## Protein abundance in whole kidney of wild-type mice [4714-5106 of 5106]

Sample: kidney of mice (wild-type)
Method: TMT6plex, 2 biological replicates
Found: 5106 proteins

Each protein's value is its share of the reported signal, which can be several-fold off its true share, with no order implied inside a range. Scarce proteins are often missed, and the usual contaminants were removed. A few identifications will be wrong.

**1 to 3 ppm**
Adat1 [Q9JHI2]
Agap1 [Q8BXK8]
Agrn [A2ASQ1]
Arfgef3 [Q3UGY8]
Arhgef37 [A1IGU4]
Arhgef6 [Q8K4I3]
Art3 [Q8R2G4]
Atp13a3 [Q5XF89]
Atp9b [P98195]
Atrn [Q9WU60]
Bcas3 [Q8CCN5]
Bloc1s3 [Q5U5M8]
Brat1 [Q8C3R1]
C1rl [Q3UZ09]
Cadm1 [Q8R5M8]
Camk1d [Q8BW96]
Camlg [P49070]
Ccdc117 [Q6PB51]
Ccdc28b [Q8CEG5]
Ccdc50 [Q810U5]
Cd14 [P10810]
Cdc123 [Q8CII2]
Cdc42bpg [Q80UW5]
Cfap251 [E9Q743]
Cfap410 [Q8C6G1]
Clcn7 [O70496]
Cog3 [Q8CI04]
Crybg3 [Q80W49]
Ctcfl [A2APF3]
Ctnnd2 [O35927]
Dclk1 [Q9JLM8]
Ddx25 [Q9QY15]
Ddx52 [Q8K301]
Dhx58 [Q99J87]
Dicer1 [Q8R418]
Dnah1 [E9Q8T7]
Dnah5 [Q8VHE6]
Dph2 [Q9CR25]
Dph6 [Q9CQ28]
Eno3 [P21550]
Epb41l3 [Q9WV92]
Exog [Q8C163]
Exosc8 [Q9D753]
Fbln2 [P37889]
Fbxo21 [Q8VDH1]
Fbxo3 [Q9DC63]
Fiz1 [Q9WTJ4]
Focad [A2AKG8]
Fry [E9Q8I9]
Ftsj3 [Q9DBE9]
Fzd1 [O70421]
Gk [Q64516]
Gnas [Q6R0H7]
Gpc6 [Q9R087]
Gsdmd [Q9D8T2]
H2ac12 [Q8CGP6]
Hk2 [O08528]
Hspa4l [P48722]
Ifitm3 [Q9CQW9]
Itpr1 [P11881]
Jagn1 [Q5XKN4]
Kansl1 [Q80TG1]
Kbtbd11 [Q8BNW9]
Kctd1 [Q5M956]
Kif1b [Q60575]
Leng8 [Q8CBY3]
Lhpp [Q9D7I5]
Lrch1 [P62046]
Lrch2 [Q3UMG5]
Mbnl3 [Q8R003]
Mcts2 [Q9CQ21]
Mecom [P14404]
Mepce [Q8K3A9]
Mettl15 [Q9DCL4]
Mrps18a [Q99N85]
Mtrf1l [Q8BJU9]
Mtus1 [Q5HZI1]
Mxra7 [Q9CZH7]
Myd88 [P22366]
Ncapd2 [Q8K2Z4]
Nde1 [Q9CZA6]
Nebl [Q9DC07]
Nectin2 [P32507]
Osbpl5 [Q9ER64]
Otud4 [B2RRE7]
Otud7b [B2RUR8]
P2rx7 [Q9Z1M0]
Parvg [Q9ERD8]
Pcm1 [Q9R0L6]
Pign [Q9R1S3]
Polg2 [Q9QZM2]
Polr1c [P52432]
Prkca [P20444]
Prkd3 [Q8K1Y2]
Psip1 [Q99JF8]
Ptpn21 [Q62136]
Ptprs [B0V2N1]
Pum3 [Q8BKS9]
R3hcc1 [Q8BSI6]
Ranbp10 [Q6VN19]
Rbm19 [Q8R3C6]
Rcsd1 [Q3UZA1]
Rfc2 [Q9WUK4]
Rmdn2 [Q8BSE0]
Rngtt [O55236]
Robo2 [Q7TPD3]
Rprd2 [Q6NXI6]
Sema7a [Q9QUR8]
Senp6 [Q6P7W0]
Sfswap [Q3USH5]
Sgk1 [Q9WVC6]
Sh3kbp1 [Q8R550]
Sike1 [Q9CPR7]
Slc43a3 [A2AVZ9]
Smg8 [Q8VE18]
Szt2 [A2A9C3]
Tbc1d22a [Q8R5A6]
Tbc1d2b [Q3U0J8]
Tbc1d7 [Q9D0K0]
Tbck [Q8BM85]
Tbl3 [Q8C4J7]
Tfcp2l1 [Q3UNW5]
Tm7sf3 [Q9CRG1]
Tmem115 [Q9WUH1]
Tmem87a [Q8BXN9]
Tmem87b [Q8BKU8]
Trim21 [Q62191]
Ttc19 [Q8CC21]
Tubgcp6 [G5E8P0]
Ube2e2 [Q91W82]
Uhrf2 [Q7TMI3]
Unk [Q8BL48]
Uqcr11 [Q9CPX8]
Wdr82 [Q8BFQ4]
Zc3h13 [E9Q784]
Zmym2 [Q9CU65]
Znf22 [Q9ERU3]
Znf622 [Q91VY9]
Znrf2 [Q71FD5]

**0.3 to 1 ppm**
Abcc10 [Q8R4P9]
Akap13 [E9Q394]
Akap8l [Q9R0L7]
Alkbh5 [Q3TSG4]
Amy1 [P00687]
Angptl2 [Q9R045]
Ankrd13c [Q3UX43]
Anks6 [Q6GQX6]
Antkmt [Q501J2]
Arf2 [Q8BSL7]
Azi2 [Q9QYP6]
Bag4 [Q8CI61]
Bcl10 [Q9Z0H7]
Bet1l [O35153]
Bod1l [E9Q6J5]
Brd8 [Q8R3B7]
Calcrl [Q9R1W5]
Camsap1 [A2AHC3]
Cand2 [Q6ZQ73]
Card10 [P58660]
Ccnh [Q61458]
Cd180 [Q62192]
Cdc27 [A2A6Q5]
Cdk1 [P11440]
Cep295 [Q8BQ48]
Cgrrf1 [Q8BMJ7]
Chd6 [A3KFM7]
Chuk [Q60680]
Cln3 [Q61124]
Cnot10 [Q8BH15]
Col12a1 [Q60847]
Ctif [Q6PEE2]
Dapk3 [O54784]
Dcaf1 [Q80TR8]
Dcaf11 [Q91VU6]
Derl2 [Q8BNI4]
Dgkq [Q6P5E8]
Dhps [Q3TXU5]
Dnajc21 [E9Q8D0]
Dxo [O70348]
Ehmt1 [Q5DW34]
Ehmt2 [Q9Z148]
Emg1 [O35130]
Epha6 [Q62413]
Evc2 [Q8K1G2]
Exoc6b [A6H5Z3]
Fa2h [Q5MPP0]
Fam76a [Q922G2]
Fam83h [Q148V8]
Fbxl4 [Q8BH70]
Fchsd2 [Q3USJ8]
Fhod3 [Q76LL6]
Flt4 [P35917]
Fra10ac1 [Q8BP78]
Glt8d1 [Q6NSU3]
Gmeb2 [P58929]
Gnmt [Q9QXF8]
Gprasp1 [Q5U4C1]
Gprc5a [Q8BHL4]
Gprc5c [Q8K3J9]
Gramd4 [Q8CB44]
Gtpbp2 [Q3UJK4]
Hdac11 [Q91WA3]
Hsd17b13 [Q8VCR2]
Ift74 [Q8BKE9]
Igf2bp3 [Q9CPN8]
Igsf10 [Q3V1M1]
Ipo8 [Q7TMY7]
Jam2 [Q9JI59]
Kank4 [Q6P9J5]
Kdm1b [Q8CIG3]
Kif23 [E9Q5G3]
Klc3 [Q91W40]
Klhdc4 [Q921I2]
Lamc3 [Q9R0B6]
Lats2 [Q7TSJ6]
Ldhc [P00342]
Lmod1 [Q8BVA4]
Lmtk2 [Q3TYD6]
Lrp1b [Q9JI18]
Lrrc75a [Q7TSF4]
Mark1 [Q8VHJ5]
Mblac1 [Q8BWY4]
Mcf2l [Q64096]
Med22 [Q62276]
Micall1 [Q8BGT6]
Mier1 [Q5UAK0]
Mphosph8 [Q3TYA6]
Myadm [O35682]
Myzap [Q3UIJ9]
Nhsl3 [A2A7S8]
Ninl [Q6ZQ12]
Noa1 [Q9JJG9]
Nup188 [Q6ZQH8]
Ogfod2 [Q9CQ04]
P2rx4 [Q9JJX6]
Pacs2 [Q3V3Q7]
Pard3b [Q9CSB4]
Pde1b [Q01065]
Pld1 [Q9Z280]
Plec [Q9QXS1]
Plekhg5 [Q66T02]
Plekhm1 [Q7TSI1]
Pllp [Q9DCU2]
Plxna1 [P70206]
Ppp1r16a [Q923M0]
Prss8 [Q9ESD1]
Ptpro [E9Q612]
Pwp2 [Q8BU03]
Pwwp3b [Q4VA55]
Pyroxd1 [Q3TMV7]
Q80WR5 UPF0688 protein C1orf174 homolog
Rab20 [P35295]
Rab3il1 [Q8VDV3]
Rb1cc1 [Q9ESK9]
Rbmx2 [Q8R0F5]
Rcc1l [Q9CYF5]
Rem1 [O35929]
Retreg1 [Q8VE91]
Rfc1 [P35601]
Rfx5 [Q9JL61]
Rgs10 [Q9CQE5]
Rhbdd1 [Q8BHC7]
Rpf1 [Q7TND5]
S100a14 [Q9D2Q8]
S100a8 [P27005]
Scai [Q8C8N2]
Sema6d [Q76KF0]
Serpina3c [P29621]
Sgca [P82350]
Sigmar1 [O55242]
Slc11a2 [P49282]
Slc4a8 [Q8JZR6]
Smap [Q9R0P4]
Smarcc1 [P97496]
Smcr8 [Q3UMB5]
Sp1 [O89090]
Strn4 [P58404]
Supt7l [Q9CZV5]
Synpo [Q8CC35]
Taf6 [Q62311]
Terf2ip [Q91VL8]
Tgfbr1 [Q64729]
Thap12 [Q9CUX1]
Tmco6 [Q8BQX5]
Tmem175 [Q9CXY1]
Tmem50b [Q9D1X9]
Tnpo2 [Q99LG2]
Trip4 [Q9QXN3]
Tsc1 [Q9EP53]
Tsr1 [Q5SWD9]
Tsr3 [Q5HZH2]
Ttc17 [E9PVB5]
Ttc7b [E9Q6P5]
Ttc9c [Q810A3]
Txndc11 [Q8K2W3]
Ubac1 [Q8VDI7]
Ubap1 [Q8BH48]
Ube3b [Q9ES34]
Ugt1a1 [Q63886]
Utp18 [Q5SSI6]
Utp3 [Q9JI13]
Vangl1 [Q80Z96]
Wdr44 [Q6NVE8]
Wdr59 [Q8C0M0]
Xiap [Q60989]
Xpa [Q64267]
Ybx2 [Q9Z2C8]
Yipf1 [Q91VU1]
Zc3h14 [Q8BJ05]
Zcchc8 [Q9CYA6]
Zeb2 [Q9R0G7]
Zfp62 [Q8C827]
Zfyve27 [Q3TXX3]

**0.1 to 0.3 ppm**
Abcb1b [P06795]
Anks1b [Q8BIZ1]
Arid4b [A2CG63]
Atg2a [Q6P4T0]
Bcl7b [Q921K9]
Casp7 [P97864]
Cd72 [P21855]
Ciao2a [Q9DCL2]
Ddx51 [Q6P9R1]
Dmwd [Q08274]
Ephb2 [P54763]
Esrra [O08580]
Gmip [Q6PGG2]
Gnat3 [Q3V3I2]
Grwd1 [Q810D6]
H2ax [P27661]
Heatr5a [Q5PRF0]
Herpud1 [Q9JJK5]
Hgfac [Q9R098]
Ino80 [Q6ZPV2]
Ktn1 [Q61595]
Mdc1 [Q5PSV9]
Mettl13 [Q91YR5]
Mfn2 [Q80U63]
Mta1 [Q8K4B0]
Myo10 [F8VQB6]
Myo5a [Q99104]
Nek8 [Q91ZR4]
Nf2 [P46662]
Nudt10 [P0C027]
Nudt11 [P0C028]
Paip2 [Q9D6V8]
Pcsk1n [Q9QXV0]
Pde4dip [Q80YT7]
Rab11a [P62492]
Rab44 [Q8CB87]
Rasa2 [P58069]
Rbm10 [Q99KG3]
Reps2 [Q80XA6]
Retreg2 [Q6NS82]
Rrp12 [Q6P5B0]
Scnn1a [Q61180]
Senp7 [Q8BUH8]
Shb [Q6PD21]
Shprh [Q7TPQ3]
Slc2a5 [Q9WV38]
Stard9 [Q80TF6]
Stx1b [P61264]
Stx3 [Q64704]
Tmtc4 [Q8BG19]
Top2a [Q01320]
Traf6 [P70196]
Trim11 [Q99PQ2]
Uba1y [P31254]
Ube2e3 [P52483]
Vezt [Q3ZK22]
Wnk4 [Q80UE6]
Yif1a [Q91XB7]
Znf280d [Q68FE8]
Zrsr2 [Q62377]

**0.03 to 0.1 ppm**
Ascc1 [Q9D8Z1]
Ccdc87 [Q8CDL9]
Ccnd1 [P25322]
Cit [P49025]
Daxx [O35613]
Dnajb4 [Q9D832]
H2bc3 [Q64475]
Lratd1 [Q9D650]
Ncbp3 [Q8BZR9]
Pgm5 [Q8BZF8]
Pip4k2b [Q80XI4]
Pnkd [Q69ZP3]
Rffl [Q6ZQM0]
Ring1 [O35730]
Serinc1 [Q9QZI8]
Taf5 [Q8C092]
Ttf1 [Q62187]

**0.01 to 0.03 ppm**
Grpel2 [O88396]
Rnf121 [Q8R1Z9]

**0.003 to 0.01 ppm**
Tph1 [P17532]